# Danio rerio myosin, light chain kinase a (mylka)

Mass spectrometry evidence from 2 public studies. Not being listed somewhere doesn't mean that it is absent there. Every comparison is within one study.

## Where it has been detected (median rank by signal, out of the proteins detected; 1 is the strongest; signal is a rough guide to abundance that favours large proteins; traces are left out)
ventricle [#1900 of 5000 (1 study)]
atrium [#2200 of 5300 (1 study)]

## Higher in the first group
whole eyes of adult zebrafish; bbs1 knockout vs wild type: 4.6-fold (n=4)